Polar metabolites in plasma of wild-type adult mice, positive-ion LC-MS

Plasma from the cardiac blood of adult wild-type mice of both sexes was extracted with cold methanol, acetonitrile and water. The extract was analysed by untargeted reversed-phase LC-MS in positive ion mode, which favours amino acids, amines and nucleosides. These animals served as controls for a mouse model of Down syndrome.

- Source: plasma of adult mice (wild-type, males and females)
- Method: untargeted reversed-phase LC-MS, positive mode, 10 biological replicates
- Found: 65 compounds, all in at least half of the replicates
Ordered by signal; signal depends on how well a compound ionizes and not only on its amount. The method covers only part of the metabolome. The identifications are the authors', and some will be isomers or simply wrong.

Name,Seen in
Choline,10/10
Creatine,10/10
Tryptophan,10/10
Valine,10/10
Leucine,10/10
Carnitine,10/10
Proline,10/10
Phenylalanine,10/10
Lysine,10/10
Methionine,10/10
Glutamine,10/10
Arginine,10/10
5-Oxoproline,10/10
Tyrosine,10/10
Creatinine,10/10
3-Methyldioxyindole,10/10
Histidine,10/10
Threonine,10/10
Serotonin,10/10
Ornithine,10/10
Nicotinamide,10/10
Dimethylglycine,10/10
Pyridoxamine 5'-phosphate,10/10
Citrulline,10/10
Indole,10/10
Adenosine,10/10
Glutamic acid,10/10
Serine,10/10
Picolinic acid,10/10
Anthranilic acid,10/10
Allantoic acid,10/10
Indoxyl,10/10
Asparagine,10/10
5-Hydroxyindoleacetic acid,10/10
Guanine,10/10
trans-4-Hydroxyproline,10/10
Guanidoacetic acid,10/10
Dopamine,10/10
Pyridoxal,10/10
5-Hydroxyisouric acid,10/10
Cytosine,10/10
Aspartic acid,10/10
Phosphoserine,10/10
N-Acetylornithine,10/10
Indolepyruvic acid,10/10
Methionine sulfoxide,10/10
gamma-Glutamylalanine,10/10
Xanthine,10/10
4-Pyridoxic acid,10/10
Kynurenine,10/10
"2',3'-Cyclic CMP",10/10
"5,6-Dihydrouracil",10/10
Glutathione disulfide,10/10
Cystine,10/10
Pantetheine,10/10
Putrescine,10/10
Thymine,10/10
Glutathione,10/10
Bilirubin,10/10
gamma-Oxalocrotonic acid,9/10
Indole-3-acetic acid,10/10
6-Hydroxykynurenic acid,10/10
Phosphocreatine,10/10
Hypotaurine,10/10
GMP,8/10

Choline, creatine, carnitine and the essential amino acids tryptophan, valine and leucine dominate the positive-mode signal. Peak areas depend strongly on how well each compound ionizes, so ranks are only a rough guide to concentration.